Title: PC 12:0_16:0

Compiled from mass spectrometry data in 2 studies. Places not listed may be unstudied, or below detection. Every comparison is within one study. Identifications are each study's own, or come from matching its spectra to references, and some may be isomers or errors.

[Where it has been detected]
  MCF-7 cells (Homo sapiens) [1 study]
  T-47D cells (Homo sapiens) [1 study]
  A549 cells (Homo sapiens) [1 study]

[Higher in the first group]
  human T-47D breast cancer cells; palbociclib (200 nM, 7 days) vs DMSO: 1.6x (n=4)
  human T-47D breast cancer cells; giredestrant plus palbociclib (7 days) vs DMSO: 2.1x (n=4)